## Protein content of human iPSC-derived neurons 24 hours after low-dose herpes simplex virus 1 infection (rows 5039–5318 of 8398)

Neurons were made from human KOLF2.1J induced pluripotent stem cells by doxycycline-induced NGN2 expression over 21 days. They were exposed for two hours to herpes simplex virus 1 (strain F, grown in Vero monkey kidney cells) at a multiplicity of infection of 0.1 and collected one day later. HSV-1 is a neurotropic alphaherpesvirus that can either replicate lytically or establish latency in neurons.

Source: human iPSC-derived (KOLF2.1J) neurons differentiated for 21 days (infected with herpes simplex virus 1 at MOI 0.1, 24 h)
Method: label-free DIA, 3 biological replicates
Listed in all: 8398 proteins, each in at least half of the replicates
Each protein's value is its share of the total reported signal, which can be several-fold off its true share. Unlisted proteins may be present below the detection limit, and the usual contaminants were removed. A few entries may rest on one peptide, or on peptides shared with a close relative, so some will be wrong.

| Symbol | Name | Organism | Amount (ppm) | Detected in |
| --- | --- | --- | --- | --- |
| UL24 | Protein UL24 | Human herpesvirus 1 | 11 | 3/3 |
| FBXO38 | F-box only protein 38 | Homo sapiens | 11 | 3/3 |
| INTS10 | Integrator complex subunit 10 | Homo sapiens | 11 | 3/3 |
| COQ8B | Atypical kinase COQ8B, mitochondrial | Homo sapiens | 11 | 3/3 |
| TTPAL | Alpha-tocopherol transfer protein-like | Homo sapiens | 11 | 3/3 |
| XYLT1 | Xylosyltransferase 1 | Homo sapiens | 11 | 3/3 |
| UTRN | Utrophin | Homo sapiens | 11 | 3/3 |
| PIK3R4 | Phosphoinositide 3-kinase regulatory subunit 4 | Homo sapiens | 11 | 3/3 |
| HS2ST1 | Heparan sulfate 2-O-sulfotransferase 1 | Homo sapiens | 11 | 3/3 |
| BEND3 | BEN domain-containing protein 3 | Homo sapiens | 11 | 3/3 |
| MCM3AP | Germinal-center associated nuclear protein | Homo sapiens | 11 | 3/3 |
| PHKA2 | Phosphorylase b kinase regulatory subunit alpha, liver isoform | Homo sapiens | 11 | 3/3 |
| PPAN | Suppressor of SWI4 1 homolog | Homo sapiens | 11 | 3/3 |
| FBXW11 | F-box/WD repeat-containing protein 11 | Homo sapiens | 11 | 3/3 |
| SIRT1 | NAD-dependent protein deacetylase sirtuin-1 | Homo sapiens | 11 | 3/3 |
| CAMKMT | Calmodulin-lysine N-methyltransferase | Homo sapiens | 11 | 3/3 |
| NUP35 | Nucleoporin NUP35 | Homo sapiens | 11 | 3/3 |
| DDX51 | ATP-dependent RNA helicase DDX51 | Homo sapiens | 11 | 3/3 |
| EGFLAM | Pikachurin | Homo sapiens | 11 | 3/3 |
| SLX9 | Ribosome biogenesis protein SLX9 homolog | Homo sapiens | 11 | 3/3 |
| HMGCL | Hydroxymethylglutaryl-CoA lyase, mitochondrial | Homo sapiens | 11 | 3/3 |
| ARL5B | ADP-ribosylation factor-like protein 5B | Homo sapiens | 11 | 3/3 |
| CGGBP1 | CGG triplet repeat-binding protein 1 | Homo sapiens | 11 | 3/3 |
| CPNE5/CPNE8 | Copine-5 | Homo sapiens | 11 | 3/3 |
| MAP3K7 | Mitogen-activated protein kinase kinase kinase 7 | Homo sapiens | 11 | 3/3 |
| STX8 | Syntaxin-8 | Homo sapiens | 11 | 3/3 |
| MTMR12 | Myotubularin-related protein 12 | Homo sapiens | 11 | 3/3 |
| GEMIN6 | Gem-associated protein 6 | Homo sapiens | 11 | 3/3 |
| DUS2 | tRNA-dihydrouridine(20) synthase [NAD(P)+]-like | Homo sapiens | 11 | 3/3 |
| USP30 | Ubiquitin carboxyl-terminal hydrolase 30 | Homo sapiens | 11 | 3/3 |
| BCAS2 | Pre-mRNA-splicing factor SPF27 | Homo sapiens | 11 | 3/3 |
| TMEM200A | Transmembrane protein 200A | Homo sapiens | 11 | 3/3 |
| NSMCE1 | Non-structural maintenance of chromosomes element 1 homolog | Homo sapiens | 11 | 3/3 |
| CLN3 | Battenin | Homo sapiens | 11 | 3/3 |
| SLC7A14 | Solute carrier family 7 member 14 | Homo sapiens | 11 | 3/3 |
| GGCX | Vitamin K-dependent gamma-carboxylase | Homo sapiens | 11 | 3/3 |
| UXS1 | UDP-glucuronic acid decarboxylase 1 | Homo sapiens | 11 | 3/3 |
| MTNAP1 | Mitochondrial nucleoid-associated protein 1 | Homo sapiens | 11 | 3/3 |
| AP5B1 | AP-5 complex subunit beta-1 | Homo sapiens | 11 | 3/3 |
| RMND5A | E3 ubiquitin-protein transferase RMND5A | Homo sapiens | 11 | 3/3 |
| B4GALT7 | Beta-1,4-galactosyltransferase 7 | Homo sapiens | 11 | 3/3 |
| PI4KB | Phosphatidylinositol 4-kinase beta | Homo sapiens | 11 | 3/3 |
| NDRG2 | Protein NDRG2 | Homo sapiens | 11 | 3/3 |
| ZC3H18 | Zinc finger CCCH domain-containing protein 18 | Homo sapiens | 11 | 3/3 |
| KCNH2/KCNH6 | Voltage-gated inwardly rectifying potassium channel KCNH2 | Homo sapiens | 11 | 3/3 |
| POM121B/POM121C/POM121 | Putative nuclear envelope pore membrane protein POM 121B | Homo sapiens | 11 | 3/3 |
| USP46 | Ubiquitin carboxyl-terminal hydrolase 46 | Homo sapiens | 11 | 3/3 |
| CHD3 | Chromodomain-helicase-DNA-binding protein 3 | Homo sapiens | 11 | 3/3 |
| CCNL1 | Cyclin-L1 | Homo sapiens | 11 | 3/3 |
| CLCN7 | H(+)/Cl(-) exchange transporter 7 | Homo sapiens | 11 | 3/3 |
| ATP11B | Phospholipid-transporting ATPase IF | Homo sapiens | 11 | 3/3 |
| DMWD | Dystrophia myotonica WD repeat-containing protein | Homo sapiens | 11 | 3/3 |
| TCEA2 | Transcription elongation factor A protein 2 | Homo sapiens | 11 | 3/3 |
| WDR70 | WD repeat-containing protein 70 | Homo sapiens | 11 | 3/3 |
| DHRS1 | Dehydrogenase/reductase SDR family member 1 | Homo sapiens | 11 | 3/3 |
| MOCS2 | Molybdopterin synthase sulfur carrier subunit | Homo sapiens | 11 | 3/3 |
| OPHN1 | Oligophrenin-1 | Homo sapiens | 11 | 3/3 |
| SBK1 | Serine/threonine-protein kinase SBK1 | Homo sapiens | 11 | 3/3 |
| KLHL11 | Kelch-like protein 11 | Homo sapiens | 11 | 3/3 |
| SPR | Sepiapterin reductase | Homo sapiens | 11 | 3/3 |
| PACC1 | Proton-activated chloride channel | Homo sapiens | 11 | 3/3 |
| SAMD8 | Sphingomyelin synthase-related protein 1 | Homo sapiens | 11 | 3/3 |
| STAMBPL1 | AMSH-like protease | Homo sapiens | 11 | 3/3 |
| ORC2 | Origin recognition complex subunit 2 | Homo sapiens | 11 | 3/3 |
| TBL1X/TBL1Y/TBL1XR1 | F-box-like/WD repeat-containing protein TBL1X | Homo sapiens | 11 | 3/3 |
| TAX1BP3 | Tax1-binding protein 3 | Homo sapiens | 11 | 3/3 |
| GRM8/GRM7 | Metabotropic glutamate receptor 8 | Homo sapiens | 11 | 3/3 |
| PPFIBP1/PPFIBP2 | Liprin-beta-1 | Homo sapiens | 11 | 3/3 |
| CYB5R2 | NADH-cytochrome b5 reductase 2 | Homo sapiens | 11 | 3/3 |
| CREB1/ATF1 | Cyclic AMP-responsive element-binding protein 1 | Homo sapiens | 11 | 3/3 |
| WDR12 | Ribosome biogenesis protein WDR12 | Homo sapiens | 11 | 3/3 |
| UL9 | Replication origin-binding protein | Human herpesvirus 1 | 11 | 3/3 |
| UL6 | Portal protein | Human herpesvirus 1 | 11 | 3/3 |
| SLC30A6 | Zinc transporter 6 | Homo sapiens | 11 | 3/3 |
| RINT1 | RAD50-interacting protein 1 | Homo sapiens | 11 | 3/3 |
| ZSWIM8 | Zinc finger SWIM domain-containing protein 8 | Homo sapiens | 11 | 3/3 |
| TTI2 | TELO2-interacting protein 2 | Homo sapiens | 11 | 3/3 |
| JAM2 | Junctional adhesion molecule B | Homo sapiens | 11 | 3/3 |
| SELENON | Selenoprotein N | Homo sapiens | 11 | 3/3 |
| STMN4 | Stathmin-4 | Homo sapiens | 11 | 3/3 |
| LYRM1 | LYR motif-containing protein 1 | Homo sapiens | 11 | 3/3 |
| ZYX | Zyxin | Homo sapiens | 11 | 3/3 |
| MRGBP | MRG/MORF4L-binding protein | Homo sapiens | 11 | 3/3 |
| SHANK1 | SH3 and multiple ankyrin repeat domains protein 1 | Homo sapiens | 11 | 3/3 |
| CHURC1 | Protein Churchill | Homo sapiens | 11 | 3/3 |
| TMCC1 | Transmembrane and coiled-coil domains protein 1 | Homo sapiens | 11 | 3/3 |
| SLC1A1 | Excitatory amino acid transporter 3 | Homo sapiens | 11 | 3/3 |
| PEX1 | Peroxisomal ATPase PEX1 | Homo sapiens | 11 | 3/3 |
| NME2P1 | Putative nucleoside diphosphate kinase | Homo sapiens | 11 | 3/3 |
| RABEPK | Rab9 effector protein with kelch motifs | Homo sapiens | 11 | 3/3 |
| CSTPP1 | Centriolar satellite-associated tubulin polyglutamylase complex regulator 1 | Homo sapiens | 11 | 3/3 |
| RIOK1 | Serine/threonine-protein kinase RIO1 | Homo sapiens | 11 | 3/3 |
| WDR91 | WD repeat-containing protein 91 | Homo sapiens | 11 | 3/3 |
| SEMA3E | Semaphorin-3E | Homo sapiens | 11 | 3/3 |
| MIPEP | Mitochondrial intermediate peptidase | Homo sapiens | 11 | 3/3 |
| APPL2 | DCC-interacting protein 13-beta | Homo sapiens | 11 | 3/3 |
| SGTB | Small glutamine-rich tetratricopeptide repeat-containing protein beta | Homo sapiens | 11 | 3/3 |
| WDSUB1 | WD repeat, SAM and U-box domain-containing protein 1 | Homo sapiens | 11 | 3/3 |
| BCL10 | B-cell lymphoma/leukemia 10 | Homo sapiens | 11 | 2/3 |
| MELK | Maternal embryonic leucine zipper kinase | Homo sapiens | 11 | 3/3 |
| GPRASP2 | G-protein coupled receptor-associated sorting protein 2 | Homo sapiens | 11 | 3/3 |
| PRIM2 | DNA primase large subunit | Homo sapiens | 11 | 3/3 |
| US3 | Serine/threonine-protein kinase US3 | Human herpesvirus 1 | 11 | 3/3 |
| MAP3K4 | Mitogen-activated protein kinase kinase kinase 4 | Homo sapiens | 11 | 3/3 |
| WASF2 | Actin-binding protein WASF2 | Homo sapiens | 11 | 3/3 |
| GNB4 | Guanine nucleotide-binding protein subunit beta-4 | Homo sapiens | 11 | 3/3 |
| MRPL49 | Large ribosomal subunit protein mL49 | Homo sapiens | 11 | 3/3 |
| RIDA | 2-iminobutanoate/2-iminopropanoate deaminase | Homo sapiens | 11 | 3/3 |
| MGAT5 | Alpha-1,6-mannosylglycoprotein 6-beta-N-acetylglucosaminyltransferase A | Homo sapiens | 11 | 3/3 |
| POP4 | Ribonuclease P protein subunit p29 | Homo sapiens | 11 | 3/3 |
| GCLM | Glutamate--cysteine ligase regulatory subunit | Homo sapiens | 11 | 3/3 |
| UTP14A | U3 small nucleolar RNA-associated protein 14 homolog A | Homo sapiens | 11 | 3/3 |
| CD2BP2 | CD2 antigen cytoplasmic tail-binding protein 2 | Homo sapiens | 11 | 3/3 |
| TRAFD1 | TRAF-type zinc finger domain-containing protein 1 | Homo sapiens | 11 | 3/3 |
| COX15 | Heme A synthase COX15 | Homo sapiens | 11 | 3/3 |
| PDLIM5 | PDZ and LIM domain protein 5 | Homo sapiens | 11 | 3/3 |
| SURF2 | Surfeit locus protein 2 | Homo sapiens | 11 | 3/3 |
| SEMA4G | Semaphorin-4G | Homo sapiens | 11 | 3/3 |
| MAGED1 | Melanoma-associated antigen D1 | Homo sapiens | 11 | 3/3 |
| POLRMT | DNA-directed RNA polymerase, mitochondrial | Homo sapiens | 11 | 3/3 |
| TPGS1 | Tubulin polyglutamylase complex subunit 1 | Homo sapiens | 11 | 3/3 |
| RING1 | E3 ubiquitin-protein ligase RING1 | Homo sapiens | 11 | 3/3 |
| MRPL32 | Large ribosomal subunit protein bL32m | Homo sapiens | 11 | 3/3 |
| ICP0 | E3 ubiquitin-protein ligase ICP0 | Human herpesvirus 1 | 11 | 3/3 |
| MAN2B2 | Epididymis-specific alpha-mannosidase | Homo sapiens | 11 | 3/3 |
| IREB2 | Iron-responsive element-binding protein 2 | Homo sapiens | 11 | 3/3 |
| BAZ2B | Bromodomain adjacent to zinc finger domain protein 2B | Homo sapiens | 11 | 3/3 |
| RRBP1 | Ribosome-binding protein 1 | Homo sapiens | 11 | 3/3 |
| ARHGEF4 | Rho guanine nucleotide exchange factor 4 | Homo sapiens | 11 | 3/3 |
| PTPN2 | Tyrosine-protein phosphatase non-receptor type 2 | Homo sapiens | 11 | 3/3 |
| ANXA3 | Annexin A3 | Homo sapiens | 11 | 3/3 |
| HMCES | Abasic site processing protein HMCES | Homo sapiens | 11 | 3/3 |
| PRUNE2 | Protein prune homolog 2 | Homo sapiens | 11 | 3/3 |
| RAMAC | RNA guanine-N7 methyltransferase activating subunit | Homo sapiens | 11 | 3/3 |
| BIRC2 | Baculoviral IAP repeat-containing protein 2 | Homo sapiens | 11 | 3/3 |
| ZC3H14 | Zinc finger CCCH domain-containing protein 14 | Homo sapiens | 11 | 3/3 |
| RTN4RL2 | Reticulon-4 receptor-like 2 | Homo sapiens | 11 | 3/3 |
| TAF6L | TAF6-like RNA polymerase II p300/CBP-associated factor-associated factor 65 kDa subunit 6L | Homo sapiens | 11 | 3/3 |
| SIRPB1/SIRPA | Signal-regulatory protein beta-1 isoform 3 | Homo sapiens | 11 | 3/3 |
| TRIM67/TRIM9 | Tripartite motif-containing protein 67 | Homo sapiens | 11 | 3/3 |
| LYRM4 | LYR motif-containing protein 4 | Homo sapiens | 11 | 3/3 |
| CTH | Cystathionine gamma-lyase | Homo sapiens | 11 | 3/3 |
| VARS2 | Valine--tRNA ligase, mitochondrial | Homo sapiens | 11 | 3/3 |
| UBE3B | Ubiquitin-protein ligase E3B | Homo sapiens | 11 | 3/3 |
| KPNA5 | Importin subunit alpha-6 | Homo sapiens | 11 | 3/3 |
| WIZ | Protein Wiz | Homo sapiens | 11 | 3/3 |
| PIKFYVE | 1-phosphatidylinositol 3-phosphate 5-kinase | Homo sapiens | 11 | 3/3 |
| MLST8 | Target of rapamycin complex subunit LST8 | Homo sapiens | 11 | 3/3 |
| UBR7 | Putative E3 ubiquitin-protein ligase UBR7 | Homo sapiens | 11 | 3/3 |
| GUCY1A1 | Guanylate cyclase soluble subunit alpha-1 | Homo sapiens | 10 | 3/3 |
| PHF2 | Lysine-specific demethylase PHF2 | Homo sapiens | 10 | 3/3 |
| MOCS1 | Molybdenum cofactor biosynthesis protein 1 | Homo sapiens | 10 | 3/3 |
| PARP2 | Poly [ADP-ribose] polymerase 2 | Homo sapiens | 10 | 3/3 |
| SPTBN4 | Spectrin beta chain, non-erythrocytic 4 | Homo sapiens | 10 | 3/3 |
| RXRB | Retinoic acid receptor RXR-beta | Homo sapiens | 10 | 3/3 |
| BAG3 | BAG family molecular chaperone regulator 3 | Homo sapiens | 10 | 3/3 |
| HDAC3 | Histone deacetylase 3 | Homo sapiens | 10 | 3/3 |
| CERS2 | Ceramide synthase 2 | Homo sapiens | 10 | 3/3 |
| RBBP6 | E3 ubiquitin-protein ligase RBBP6 | Homo sapiens | 10 | 3/3 |
| KCNB2/KCNB1 | Potassium voltage-gated channel subfamily B member 2 | Homo sapiens | 10 | 3/3 |
| GRK6 | G protein-coupled receptor kinase 6 | Homo sapiens | 10 | 3/3 |
| PHF20L1 | PHD finger protein 20-like protein 1 | Homo sapiens | 10 | 3/3 |
| SIPA1L3 | Signal-induced proliferation-associated 1-like protein 3 | Homo sapiens | 10 | 3/3 |
| TMEM214 | Transmembrane protein 214 | Homo sapiens | 10 | 3/3 |
| PLEKHO1 | Pleckstrin homology domain-containing family O member 1 | Homo sapiens | 10 | 3/3 |
| PARL | Presenilin-associated rhomboid-like protein, mitochondrial | Homo sapiens | 10 | 3/3 |
| RRP9 | U3 small nucleolar RNA-interacting protein 2 | Homo sapiens | 10 | 3/3 |
| GALNT11 | Polypeptide N-acetylgalactosaminyltransferase 11 | Homo sapiens | 10 | 3/3 |
| UL55 | Tegument protein UL55 | Human herpesvirus 1 | 10 | 3/3 |
| SGSM3 | Small G protein signaling modulator 3 | Homo sapiens | 10 | 3/3 |
| LPCAT2 | Lysophosphatidylcholine acyltransferase 2 | Homo sapiens | 10 | 3/3 |
| FAM136A | Protein FAM136A | Homo sapiens | 10 | 3/3 |
| SLC43A3 | Equilibrative nucleobase transporter 1 | Homo sapiens | 10 | 3/3 |
| ASPHD2 | Aspartate beta-hydroxylase domain-containing protein 2 | Homo sapiens | 10 | 3/3 |
| ADARB1 | Double-stranded RNA-specific editase 1 | Homo sapiens | 10 | 3/3 |
| NCS1 | Neuronal calcium sensor 1 | Homo sapiens | 10 | 3/3 |
| RSRC2 | Arginine/serine-rich coiled-coil protein 2 | Homo sapiens | 10 | 3/3 |
| RPP25 | Ribonuclease P protein subunit p25 | Homo sapiens | 10 | 3/3 |
| YES1 | Tyrosine-protein kinase Yes | Homo sapiens | 10 | 3/3 |
| REEP6 | Receptor expression-enhancing protein 6 | Homo sapiens | 10 | 3/3 |
| DDX10 | Probable ATP-dependent RNA helicase DDX10 | Homo sapiens | 10 | 3/3 |
| TBC1D22B | TBC1 domain family member 22B | Homo sapiens | 10 | 3/3 |
| MT-ND3 | NADH-ubiquinone oxidoreductase chain 3 | Homo sapiens | 10 | 3/3 |
| POLR1D | DNA-directed RNA polymerases I and III subunit RPAC2 | Homo sapiens | 10 | 3/3 |
| ROCK1 | Rho-associated protein kinase 1 | Homo sapiens | 10 | 3/3 |
| PRSS23 | Serine protease 23 | Homo sapiens | 10 | 3/3 |
| ELAPOR2 | Endosome/lysosome-associated apoptosis and autophagy regulator family member 2 | Homo sapiens | 10 | 3/3 |
| PIAS1 | E3 SUMO-protein ligase PIAS1 | Homo sapiens | 10 | 3/3 |
| MINDY1 | Ubiquitin carboxyl-terminal hydrolase MINDY-1 | Homo sapiens | 10 | 3/3 |
| APC | Adenomatous polyposis coli protein | Homo sapiens | 10 | 3/3 |
| MEAF6 | Chromatin modification-related protein MEAF6 | Homo sapiens | 10 | 3/3 |
| CHSY1 | Chondroitin sulfate synthase 1 | Homo sapiens | 10 | 3/3 |
| POLR3C | DNA-directed RNA polymerase III subunit RPC3 | Homo sapiens | 10 | 3/3 |
| ZNF706 | Zinc finger protein 706 | Homo sapiens | 10 | 2/3 |
| OLFM3 | Noelin-3 | Homo sapiens | 10 | 3/3 |
| C7orf25 | UPF0415 protein C7orf25 | Homo sapiens | 10 | 3/3 |
| LAMA1 | Laminin subunit alpha-1 | Homo sapiens | 10 | 3/3 |
| UNC5B | Netrin receptor UNC5B | Homo sapiens | 10 | 3/3 |
| KLHDC8B | Kelch domain-containing protein 8B | Homo sapiens | 10 | 3/3 |
| ARL6IP4 | ADP-ribosylation factor-like protein 6-interacting protein 4 | Homo sapiens | 10 | 3/3 |
| YTHDC2 | 3'-5' RNA helicase YTHDC2 | Homo sapiens | 10 | 3/3 |
| STK11 | Serine/threonine-protein kinase STK11 | Homo sapiens | 10 | 3/3 |
| THAP11 | THAP domain-containing protein 11 | Homo sapiens | 10 | 3/3 |
| GAB2 | GRB2-associated-binding protein 2 | Homo sapiens | 10 | 3/3 |
| SLMAP | Sarcolemmal membrane-associated protein | Homo sapiens | 10 | 3/3 |
| ERCC1 | DNA excision repair protein ERCC-1 | Homo sapiens | 10 | 3/3 |
| WDR59 | GATOR2 complex protein WDR59 | Homo sapiens | 10 | 3/3 |
| NSMCE4A | Non-structural maintenance of chromosomes element 4 homolog A | Homo sapiens | 10 | 3/3 |
| AFF4 | AF4/FMR2 family member 4 | Homo sapiens | 10 | 3/3 |
| GNL2 | Nucleolar GTP-binding protein 2 | Homo sapiens | 10 | 3/3 |
| PPP1R16A | Protein phosphatase 1 regulatory subunit 16A | Homo sapiens | 10 | 3/3 |
| GTF2E2 | Transcription initiation factor IIE subunit beta | Homo sapiens | 10 | 3/3 |
| SLC6A17 | Sodium-dependent neutral amino acid transporter SLC6A17 | Homo sapiens | 10 | 3/3 |
| FUT11 | GDP-fucose protein O-fucosyltransferase 4 | Homo sapiens | 10 | 3/3 |
| ZNF687 | Zinc finger protein 687 | Homo sapiens | 10 | 3/3 |
| TIMM29 | Mitochondrial import inner membrane translocase subunit Tim29 | Homo sapiens | 10 | 3/3 |
| R3HCC1L | Coiled-coil domain-containing protein R3HCC1L | Homo sapiens | 10 | 3/3 |
| DHX35 | Probable ATP-dependent RNA helicase DHX35 | Homo sapiens | 10 | 3/3 |
| BMP3 | Bone morphogenetic protein 3 | Homo sapiens | 10 | 3/3 |
| EPHX2 | Bifunctional epoxide hydrolase 2 | Homo sapiens | 10 | 3/3 |
| MEX3D | RNA-binding protein MEX3D | Homo sapiens | 10 | 3/3 |
| CTDP1 | RNA polymerase II subunit A C-terminal domain phosphatase | Homo sapiens | 10 | 3/3 |
| MZT2A/MZT2B | Mitotic-spindle organizing protein 2A | Homo sapiens | 10 | 3/3 |
| CELF5 | CUGBP Elav-like family member 5 | Homo sapiens | 10 | 3/3 |
| PHRF1 | PHD and RING finger domain-containing protein 1 | Homo sapiens | 10 | 3/3 |
| KCND3 | A-type voltage-gated potassium channel KCND3 | Homo sapiens | 10 | 3/3 |
| SCN2B | Sodium channel regulatory subunit beta-2 | Homo sapiens | 10 | 3/3 |
| TENM3 | Teneurin-3 | Homo sapiens | 10 | 3/3 |
| RAB39A | Ras-related protein Rab-39A | Homo sapiens | 10 | 3/3 |
| ANKLE2 | Ankyrin repeat and LEM domain-containing protein 2 | Homo sapiens | 10 | 3/3 |
| XKR6 | XK-related protein 6 | Homo sapiens | 10 | 3/3 |
| ZC3H7A | Zinc finger CCCH domain-containing protein 7A | Homo sapiens | 10 | 3/3 |
| TYW5 | tRNA wybutosine-synthesizing protein 5 | Homo sapiens | 10 | 3/3 |
| MGAT2 | Alpha-1,6-mannosyl-glycoprotein 2-beta-N-acetylglucosaminyltransferase | Homo sapiens | 10 | 3/3 |
| NCAPG | Condensin complex subunit 3 | Homo sapiens | 10 | 3/3 |
| YTHDF2 | YTH domain-containing family protein 2 | Homo sapiens | 10 | 3/3 |
| MED17 | Mediator of RNA polymerase II transcription subunit 17 | Homo sapiens | 10 | 3/3 |
| PPP1R1C | Protein phosphatase 1 regulatory subunit 1C | Homo sapiens | 10 | 3/3 |
| LAMB1 | Laminin subunit beta-1 | Homo sapiens | 10 | 3/3 |
| FAT1 | Protocadherin Fat 1 | Homo sapiens | 10 | 3/3 |
| KDM4A | Lysine-specific demethylase 4A | Homo sapiens | 10 | 3/3 |
| FAIM | Fas apoptotic inhibitory molecule 1 | Homo sapiens | 10 | 3/3 |
| BET1 | BET1 homolog | Homo sapiens | 10 | 3/3 |
| HEBP1 | Heme-binding protein 1 | Homo sapiens | 10 | 3/3 |
| HELLS | Lymphoid-specific helicase | Homo sapiens | 10 | 3/3 |
| HMBS | Porphobilinogen deaminase | Homo sapiens | 10 | 3/3 |
| PPP1R3E | Protein phosphatase 1 regulatory subunit 3E | Homo sapiens | 10 | 3/3 |
| NMRK1 | Nicotinamide riboside kinase 1 | Homo sapiens | 10 | 3/3 |
| POLR3B | DNA-directed RNA polymerase III subunit RPC2 | Homo sapiens | 10 | 3/3 |
| TBC1D22A | TBC1 domain family member 22A | Homo sapiens | 10 | 3/3 |
| FBXO3 | F-box only protein 3 | Homo sapiens | 9.9 | 3/3 |
| CPTP | Ceramide-1-phosphate transfer protein | Homo sapiens | 9.9 | 3/3 |
| NPTX2 | Neuronal pentraxin-2 | Homo sapiens | 9.9 | 3/3 |
| DCAF8 | DDB1- and CUL4-associated factor 8 | Homo sapiens | 9.9 | 3/3 |
| ATG2A | Autophagy-related protein 2 homolog A | Homo sapiens | 9.9 | 3/3 |
| GALT | Galactose-1-phosphate uridylyltransferase | Homo sapiens | 9.9 | 3/3 |
| BCORL1 | BCL-6 corepressor-like protein 1 | Homo sapiens | 9.9 | 3/3 |
| HACE1 | E3 ubiquitin-protein ligase HACE1 | Homo sapiens | 9.9 | 3/3 |
| MPV17L2 | Mpv17-like protein 2 | Homo sapiens | 9.9 | 3/3 |
| LRCH4 | Leucine-rich repeat and calponin homology domain-containing protein 4 | Homo sapiens | 9.9 | 3/3 |
| CLN5 | Bis(monoacylglycero)phosphate synthase CLN5 | Homo sapiens | 9.9 | 3/3 |
| RC3H1 | Roquin-1 | Homo sapiens | 9.9 | 3/3 |
| ARB2A | Cotranscriptional regulator ARB2A | Homo sapiens | 9.9 | 3/3 |
| RNF150 | RING finger protein 150 | Homo sapiens | 9.9 | 3/3 |
| AMDHD2 | N-acetylglucosamine-6-phosphate deacetylase | Homo sapiens | 9.9 | 3/3 |
| CUEDC1 | CUE domain-containing protein 1 | Homo sapiens | 9.9 | 3/3 |
| AVEN | Cell death regulator Aven | Homo sapiens | 9.9 | 3/3 |
| HEXIM1 | Protein HEXIM1 | Homo sapiens | 9.9 | 3/3 |
| LPAR2 | Lysophosphatidic acid receptor 2 | Homo sapiens | 9.9 | 3/3 |
| AGPAT3 | 1-acyl-sn-glycerol-3-phosphate acyltransferase gamma | Homo sapiens | 9.9 | 3/3 |
| BLTP3B | Bridge-like lipid transfer protein family member 3B | Homo sapiens | 9.9 | 3/3 |
| RANBP17 | Ran-binding protein 17 | Homo sapiens | 9.8 | 3/3 |
| SLC9A1 | Sodium/hydrogen exchanger 1 | Homo sapiens | 9.8 | 3/3 |
| GTPBP2 | GTP-binding protein 2 | Homo sapiens | 9.8 | 3/3 |
| FAM200C | Protein FAM200C | Homo sapiens | 9.8 | 3/3 |
| TBC1D16 | TBC1 domain family member 16 | Homo sapiens | 9.8 | 3/3 |
| MAP7D2 | MAP7 domain-containing protein 2 | Homo sapiens | 9.8 | 3/3 |
| ZNF445 | Zinc finger protein 445 | Homo sapiens | 9.8 | 3/3 |
| CAMKK1 | Calcium/calmodulin-dependent protein kinase kinase 1 | Homo sapiens | 9.8 | 3/3 |
| TLK1/TLK2 | Serine/threonine-protein kinase tousled-like 1 | Homo sapiens | 9.8 | 3/3 |